# Protein content of uninfected human A549 lung adenocarcinoma cells (1 h mock control) (1 to 259 of 4670)

A549 is a widely used human lung adenocarcinoma line with features of alveolar type II epithelial cells. In this study, cultures were exposed to bacteria to test whether proteasomal degradation releases antimicrobial peptides. These are the uninfected control cells, harvested alongside the 1-hour infection and analysed as whole-cell extracts by label-free proteomics.

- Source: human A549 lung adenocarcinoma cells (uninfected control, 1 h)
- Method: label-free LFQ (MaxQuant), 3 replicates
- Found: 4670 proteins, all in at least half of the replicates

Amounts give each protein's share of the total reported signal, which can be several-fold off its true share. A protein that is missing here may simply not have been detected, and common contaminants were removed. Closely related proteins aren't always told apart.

ACTG1: 3.2%; ALDH1A1: 3.2%; KRT18: 2.1%; KRT8: 1.9%; PKM: 1.9%; AKR1B10: 1.5%; GAPDH: 1.5%; ANXA2/ANXA2P2: 1.2%; TUBA1B: 1.2%; FLNA: 1.1%; EEF1A1/EEF1A1P5: 1.1%; TKT: 1.1%; ENO1: 1%; G6PD: 1%; HSP90AA1: 1%; ACTN4: 0.98%; TUBB4B: 0.87%; PLEC: 0.85%; HSPA8: 0.77%; VIM: 0.74%; FLNB: 0.73%; LDHA: 0.72%; MYH9: 0.64%; HSPD1: 0.62%; H4C1: 0.61%; PRDX1: 0.61%; H2AC14/H2AC12/H2AJ/…: 0.59%.
AHNAK: 0.59%; ANXA1: 0.59%; PPIA: 0.53%; AKR1C2: 0.52%; CLTC: 0.52%; PGK1: 0.52%; H2BC13/H2BC14/H2BC15/…: 0.51%; KRT7: 0.51%; FASN: 0.48%; LDHB: 0.48%; ALDOA: 0.47%; EEF2: 0.46%; TPI1: 0.43%; PGD: 0.41%; PFN1: 0.4%; ACLY: 0.39%; HSP90AB1: 0.37%; UGDH: 0.37%; CFL1: 0.35%; AKR1B1: 0.35%; PRKDC: 0.32%; HSP90B1: 0.31%; HNRNPA2B1: 0.31%; NQO1: 0.3%; GPI: 0.29%; SPTAN1: 0.29%; DYNC1H1: 0.28%.
NME2: 0.28%; VCP: 0.28%; MDH2: 0.28%; EIF4A1: 0.28%; P4HB: 0.28%; HSPA1B/HSPA1A: 0.27%; H1-4: 0.27%; H3C15: 0.26%; SPTBN1: 0.26%; LMNA: 0.26%; HNRNPK: 0.26%; SLC3A2: 0.26%; TUBB: 0.25%; HSPA9: 0.25%; NPM1: 0.25%; ATP5F1B: 0.25%; MSN: 0.24%; NCL: 0.23%; SLC25A5: 0.23%; HSPA5: 0.23%; AKR1C3: 0.22%; ACTC1/ACTG2/ACTA1/…: 0.21%; GSTP1: 0.21%; ATP5F1A: 0.21%; LRPPRC: 0.21%; TLN1: 0.2%; ANXA4: 0.2%.
HNRNPA1/HNRNPA1L2: 0.2%; HNRNPU: 0.2%; EIF5A/EIF5AL1: 0.19%; HSPE1: 0.19%; RPL4: 0.19%; ALDH3A1: 0.18%; ACTN1: 0.18%; RPS3: 0.18%; EEF1G: 0.18%; PFKP: 0.17%; LGALS1: 0.17%; YWHAE: 0.17%; RAN: 0.16%; IQGAP1: 0.16%; MYOF: 0.16%; TXN: 0.16%; CCT2: 0.16%; RPS27A/UBA52/UBB/…: 0.16%; DHX9: 0.15%; HNRNPC: 0.15%; RPSA: 0.15%; STIP1: 0.15%; HSPB1: 0.15%; RACK1: 0.14%; KPNB1: 0.14%; RPS3A: 0.14%; RPL7: 0.14%.
XRCC6: 0.14%; HSPA4: 0.14%; TXNRD1: 0.14%; AHNAK2: 0.14%; UBA1: 0.14%; CCT8: 0.14%; CCT3: 0.14%; MAP1B: 0.14%; GDI2: 0.14%; DPYSL2: 0.14%; CANX: 0.14%; VDAC1: 0.14%; HNRNPH1: 0.13%; CCT4: 0.13%; PPIB: 0.13%; UCHL1: 0.13%; PDIA3: 0.13%; RPLP0/RPLP0P6: 0.13%; RPL6: 0.13%; PABPC1: 0.13%; RPS2: 0.13%; SFPQ: 0.13%; CPS1: 0.13%; RPL3: 0.12%; CALR: 0.12%; DDX5: 0.12%; RPS4X: 0.12%.
ATP2A2: 0.12%; CCT5: 0.12%; CCT6A: 0.12%; PCBP1: 0.12%; MTHFD1: 0.12%; C1QBP: 0.12%; RPL7A: 0.12%; AKR1C1: 0.11%; PTBP1: 0.11%; ATIC: 0.11%; RPS9: 0.11%; PDIA4: 0.11%; TUFM: 0.11%; GSR: 0.11%; PGAM1: 0.11%; AHCY: 0.11%; PDIA6: 0.11%; XRCC5: 0.11%; VCL: 0.11%; PLS3: 0.11%; RPS8: 0.11%; RPS13: 0.1%; ANXA5: 0.1%; RPL5: 0.1%; RPS11: 0.1%; GANAB: 0.1%; KYNU: 0.1%.
HNRNPM: 0.1%; YWHAZ: 0.099%; TCP1: 0.098%; HNRNPR: 0.098%; PA2G4: 0.097%; CSE1L: 0.097%; EPRS1: 0.097%; MDH1: 0.096%; RPL10A: 0.096%; EPHX1: 0.095%; HNRNPA3: 0.094%; GCN1: 0.094%; CCT7: 0.093%; RPS16: 0.092%; HADHA: 0.092%; PYGB: 0.091%; ILF3: 0.091%; RPL12: 0.09%; SND1: 0.089%; DDX21: 0.088%; DDX39B: 0.087%; NME1: 0.087%; PRPF8: 0.085%; PCNA: 0.085%; HSPH1: 0.085%; AARS1: 0.084%; LRRC59: 0.084%.
NAP1L1: 0.084%; TALDO1: 0.084%; CAD: 0.083%; RPS20: 0.083%; HNRNPL: 0.082%; TUBB8: 0.082%; RPN1: 0.082%; ITGB1: 0.082%; GOT2: 0.082%; NONO: 0.081%; BLVRB: 0.08%; SNRNP200: 0.08%; DDX3X: 0.079%; MVP: 0.079%; RPL17: 0.079%; RPS18: 0.078%; VDAC2: 0.078%; HMGB1/HMGB1P1: 0.078%; CALM3/CALM2/CALM1: 0.077%; RPL27: 0.077%; WDR1: 0.076%; EIF3A: 0.075%; RPL18: 0.074%; EZR: 0.074%; PHB2: 0.073%; ARHGDIA: 0.073%; FKBP4: 0.073%.
MATR3: 0.073%; CLIC1: 0.073%; HNRNPD: 0.073%; PRDX6: 0.073%; RPS7: 0.072%; RAB1A: 0.072%; XPO1: 0.072%; RPL23: 0.072%; IARS1: 0.071%; COPA: 0.071%; RPS5: 0.07%; RPL14: 0.07%; CAP1: 0.07%; CAND1: 0.069%; CBR1: 0.068%; RPL13: 0.068%; PEBP1: 0.068%; MYO1C: 0.068%; NAMPT: 0.068%; PRMT1: 0.067%; RARS1: 0.067%; RPL23A: 0.067%; ETFA: 0.067%; NPEPPS: 0.067%; ARF1/ARF3: 0.067%; ACTB: 0.066%; PSMD2: 0.066%.
RPL8: 0.066%; LTA4H: 0.065%; SYNCRIP: 0.064%; TARS1: 0.063%; SET/SETSIP: 0.063%; TAGLN2: 0.062%; PDCD6IP: 0.062%; IMMT: 0.062%; IDH1: 0.062%; H2BC21/H2BC3/H2BC17/…: 0.062%; YBX1: 0.061%; PHB1: 0.061%; SF3B1: 0.06%; EIF2S3/EIF2S3B: 0.06%; RUVBL1: 0.06%; PSMD1: 0.06%.

Besides cytoskeletal proteins and glycolytic enzymes, the top of the list is rich in detoxification and pentose-phosphate enzymes (ALDH1A1, AKR1B10, AKR1C2, AKR1B1, TKT, G6PD, PGD, NQO1, UGDH). Most of these are targets of the NRF2 antioxidant pathway, which is constitutively active in A549 cells. The simple epithelial keratins KRT8, KRT18 and KRT7 are abundant, and vimentin is also present.